Syt4 Synaptotagmin-4 in Rattus norvegicus

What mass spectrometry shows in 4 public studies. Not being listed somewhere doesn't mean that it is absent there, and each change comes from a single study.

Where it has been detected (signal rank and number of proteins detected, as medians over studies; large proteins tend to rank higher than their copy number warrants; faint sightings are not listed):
  cultured neuronal cells; rank 2100 of 6300 (1 study)
  neurointermediate lobe of pituitary; rank 3700 of 7400 (2 studies, 3200 to 4100)
  INS-1E cells; rank 7100 of 10000 (1 study)